## Proteome of CD31-sorted brain endothelial cells from 3-month-old Apoe-knockout mice (rows 1–354 of 2838)

Brain endothelial cells were enriched from whole brains of young mice lacking apolipoprotein E, using tissue dissociation, removal of myelin and red cells, and magnetic sorting for CD31. Apolipoprotein E carries cholesterol and other lipids in plasma and brain, and its loss causes hyperlipidemia and is linked to vascular and neurodegenerative disease. Proteins were quantified by label-free mass spectrometry.

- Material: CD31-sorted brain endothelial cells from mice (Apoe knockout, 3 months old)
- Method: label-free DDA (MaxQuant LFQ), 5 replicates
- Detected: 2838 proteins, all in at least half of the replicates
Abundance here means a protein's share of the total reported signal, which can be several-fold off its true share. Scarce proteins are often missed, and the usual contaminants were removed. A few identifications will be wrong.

rank	gene name	amount (%)
1	Atp5f1a	1.9
2	Atp5f1b	1.6
3	H4c1	1.2
4	Aco2	1.1
5	Mdh2	1
6	Pdia3	0.87
7	Gapdh	0.79
8	Vim	0.75
9	Glud1	0.75
10	Hspa5	0.69
11	Aldh2	0.69
12	Cltc	0.61
13	Hsp90b1	0.59
14	Pkm	0.59
15	Hspd1	0.58
16	Ckb	0.58
17	Myh9	0.57
18	Sptan1	0.57
19	Slc2a1	0.55
20	Atp1a1	0.54
21	Abat	0.52
22	Sptbn1	0.51
23	Ahnak	0.51
24	Gpd2	0.49
25	Hnrnpa2b1	0.48
26	Tln1	0.47
27	Calr	0.46
28	Hadha	0.45
29	P4hb	0.44
30	Hspa8	0.42
31	Atp1a2	0.41
32	Ppia	0.4
33	Cs	0.4
34	Eno1	0.39
35	Flnb	0.38
36	Acaa2	0.38
37	H1-0	0.36
38	Mdh1	0.35
39	Hsp90ab1	0.35
40	Abcb1a	0.35
41	Slc3a2	0.35
42	Got2	0.35
43	Vdac1	0.33
44	Itgb1	0.33
45	Pgk1	0.32
46	H1-4	0.32
47	Acadl	0.32
48	Slc25a4	0.32
49	Hnrnpu	0.31
50	Immt	0.31
51	Ephx1	0.31
52	Hk1	0.31
53	Tpi1	0.3
54	Vcp	0.3
55	Vcl	0.29
56	Canx	0.29
57	Flna	0.29
58	Hspa9	0.29
59	Aldoa	0.29
60	Prdx5	0.29
61	Myh11	0.29
62	Anxa5	0.28
63	Slc25a5	0.28
64	Tkt	0.28
65	Dync1h1	0.28
66	H2bc12/H2bc4/H2bc9/…	0.28
67	Lmna	0.28
68	Cavin1	0.28
69	Sod1	0.27
70	Aldh6a1	0.27
71	Dld	0.27
72	Nherf2	0.26
73	Atp5po	0.26
74	Msn	0.26
75	Hsp90aa1	0.25
76	Uqcrc1	0.25
77	Idh2	0.25
78	Etfa	0.25
79	Lmnb1	0.24
80	Slc25a3	0.24
81	Ogdh	0.24
82	Eef1a1	0.24
83	Etfb	0.23
84	Plec	0.23
85	Ywhaz	0.23
86	Eef2	0.23
87	Idh3a	0.22
88	Tgm2	0.22
89	Gpi	0.22
90	H1-2	0.22
91	Hp1bp3	0.22
92	Prdx1	0.21
93	Atp5pd	0.21
94	Pc	0.21
95	Cfl1	0.21
96	Actn4	0.21
97	Hadhb	0.21
98	Hmgb1	0.21
99	Clic6	0.21
100	Vdac2	0.21
101	Pdia4	0.2
102	Ca2	0.2
103	Ywhae	0.2
104	Hadh	0.2
105	Anxa3	0.2
106	Hspa12b	0.2
107	Tjp1	0.2
108	Mtco2	0.2
109	Maoa	0.2
110	Hnrnpk	0.2
111	Dpysl2	0.2
112	Tmsb4x	0.19
113	Ganab	0.19
114	Atp2a2	0.19
115	Cox5b	0.19
116	Esyt1	0.19
117	Sdha	0.19
118	Iqgap1	0.18
119	Atp5pb	0.18
120	Acat1	0.18
121	Ctsd	0.18
122	Uba1	0.17
123	Map4	0.17
124	Cnp	0.17
125	Hnrnpa3	0.17
126	Ldha	0.17
127	Aldh5a1	0.16
128	Cox5a	0.16
129	Arhgdia	0.16
130	Ttr	0.16
131	Myl6	0.16
132	Plp1	0.16
133	Hspe1	0.16
134	Csrp1	0.16
135	Uqcrc2	0.16
136	Maob	0.15
137	Ptma	0.15
138	Slc12a2	0.15
139	Cald1	0.15
140	Vat1	0.14
141	Ezr	0.14
142	Sfpq	0.14
143	Pdia6	0.14
144	Echs1	0.14
145	Sucla2	0.14
146	Hspb1	0.14
147	Cav1	0.14
148	Uqcrh	0.14
149	Pgam1	0.14
150	Ncl	0.14
151	Cdc42	0.14
152	Tagln2	0.13
153	Acadvl	0.13
154	Cox4i1	0.13
155	Slc1a2	0.13
156	Ndufs1	0.13
157	Ivd	0.13
158	Mbp	0.13
159	Ldhb	0.13
160	Phb1	0.13
161	Atp5f1c	0.13
162	Rpn1	0.13
163	Atp1b1	0.13
164	Itga6	0.13
165	Fh	0.13
166	Cox6c	0.13
167	Ptms	0.13
168	Taldo1	0.13
169	Sod2	0.13
170	Itga1	0.12
171	Esyt2	0.12
172	Ndufv1	0.12
173	Tns1	0.12
174	Tagln	0.12
175	Ppib	0.12
176	Gnb1	0.12
177	Alb	0.12
178	Prdx2	0.12
179	Cyb5r3	0.12
180	Crip2	0.12
181	Cavin2	0.12
182	Clic4	0.12
183	Ehd2	0.12
184	Ak3	0.12
185	Lmnb2	0.11
186	Gatd3	0.11
187	Oxct1	0.11
188	Sfxn5	0.11
189	Actn1	0.11
190	Dstn	0.11
191	Pdhb	0.11
192	Prdx3	0.11
193	Park7	0.11
194	Pebp1	0.11
195	Eci1	0.11
196	Npm1	0.11
197	Aldh4a1	0.11
198	Cox6b1	0.11
199	Idh3b	0.11
200	Bcam	0.11
201	H1-5	0.11
202	Tpm4	0.11
203	Rps3a	0.11
204	Rpl6	0.11
205	Dlat	0.11
206	Uqcrfs1	0.11
207	Tufm	0.11
208	Pdxk	0.1
209	Lamb2	0.1
210	Dlst	0.1
211	Hnrnpd	0.1
212	Utrn	0.1
213	Hnrnpa1	0.1
214	Suclg1	0.1
215	Glul	0.099
216	Letm1	0.098
217	Acadm	0.097
218	Pccb	0.097
219	Atox1	0.095
220	Rpl7	0.095
221	Sdhb	0.094
222	Gstm1	0.094
223	Atp5mf	0.094
224	Tst	0.093
225	Hyou1	0.092
226	Aldh7a1	0.092
227	Rpl4	0.091
228	Slc25a12	0.091
229	Serpinh1	0.091
230	Atp1b2	0.091
231	Tfrc	0.09
232	Etfdh	0.09
233	Akr1a1	0.09
234	Pfn1	0.09
235	Cap1	0.089
236	Grn	0.089
237	Ndufs3	0.089
238	Acad8	0.088
239	Wdr1	0.088
240	Ywhaq	0.088
241	Dhx9	0.087
242	Rpl13	0.086
243	Slc4a2	0.086
244	Acsl6	0.086
245	Ywhag	0.086
246	Pcca	0.085
247	Uqcrq	0.085
248	Rpl3	0.085
249	Hsd17b4	0.085
250	Gnai2	0.084
251	Capn2	0.084
252	Anxa2	0.084
253	Decr1	0.083
254	Ndufa8	0.082
255	Rps4x	0.082
256	Xdh	0.081
257	Atp5f1d	0.081
258	Ctnna1	0.081
259	Pdha1	0.081
260	Rpl7a	0.081
261	Cltb	0.081
262	Gsta4	0.08
263	Hsd17b10	0.08
264	Lrp1	0.08
265	Septin7	0.08
266	Lta4h	0.079
267	Atp5me	0.079
268	Kif5b	0.078
269	Prxl2a	0.077
270	Tmpo	0.077
271	Oat	0.077
272	Rab14	0.076
273	Rrbp1	0.076
274	Esam	0.075
275	Calu	0.075
276	Bsg	0.075
277	Anp32a	0.074
278	Cobll1	0.074
279	Septin11	0.074
280	Hnrnpm	0.074
281	Pgrmc1	0.074
282	Pls3	0.074
283	Atp5mg	0.074
284	Slc4a10	0.074
285	Stip1	0.073
286	Slc7a5	0.073
287	Cyc1	0.073
288	Krt18	0.073
289	Rpn2	0.073
290	Ran	0.072
291	Rps19	0.072
292	H2az2/H2az1	0.072
293	Eef1g	0.072
294	Rplp0	0.072
295	Asah1	0.072
296	Nherf1	0.072
297	Cat	0.072
298	Cyb5a	0.071
299	Ndufs6	0.071
300	Rps3	0.071
301	Aifm1	0.07
302	Ndufs2	0.07
303	Phb2	0.07
304	Nipsnap2	0.07
305	Rtn4	0.07
306	Ca4	0.07
307	Tpp1	0.069
308	Uggt1	0.069
309	Lrpprc	0.069
310	Lbr	0.068
311	Lasp1	0.068
312	Rab7a	0.068
313	Ctnnd1	0.068
314	Nsf	0.067
315	Matr3	0.067
316	Tf	0.067
317	Anxa6	0.067
318	Rpsa	0.067
319	Sorbs2	0.067
320	Atp1a3	0.066
321	Ndufa9	0.066
322	Ywhab	0.066
323	Ctnnb1	0.066
324	Hnrnpl	0.066
325	Gstp1/Gstp2	0.065
326	Atp6v1a	0.065
327	Erp44	0.064
328	Rpl15	0.064
329	Anxa7	0.064
330	Ly6c1/Ly6c2	0.064
331	Mecp2	0.064
332	Vdac3	0.064
333	Rps27a/Uba52/Ubb/…	0.064
334	Nono	0.063
335	Ppp2r1a	0.063
336	Cct2	0.063
337	Aldh9a1	0.063
338	Pakap	0.063
339	Tubb5	0.062
340	Dbi	0.062
341	Rab1a	0.062
342	Fermt2	0.062
343	Rab2a/Rab2b	0.062
344	Nampt	0.062
345	Ddost	0.061
346	Actr3	0.061
347	Prdx6	0.061
348	Vat1l	0.061
349	Mylk	0.061
350	Cryab	0.061
351	Cisd1	0.061
352	Opa1	0.06
353	Rplp2	0.06
354	Mt3	0.06

Mitochondrial enzymes, chaperones and cytoskeletal proteins dominate, alongside blood–brain barrier transporters such as GLUT1 (Slc2a1), the efflux pump P-glycoprotein (Abcb1a) and the amino-acid transporter heavy chain Slc3a2. The astrocytic sodium pump subunit Atp1a2 and GABA transaminase (Abat) suggest some astrocyte material is carried along with the endothelial cells.